== 2-(3-Carboxypropanoylamino)-3-indol-3-ylpropanoic acid ==

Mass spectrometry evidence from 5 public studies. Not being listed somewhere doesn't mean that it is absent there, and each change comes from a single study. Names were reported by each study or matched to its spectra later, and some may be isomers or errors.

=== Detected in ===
urine (Homo sapiens)  2 studies
feces (Homo sapiens)  1 study
cultured cells (Streptomyces sp.)  1 study

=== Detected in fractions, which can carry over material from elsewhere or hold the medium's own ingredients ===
cultured cells, culture medium (Synechococcus elongatus)  1 study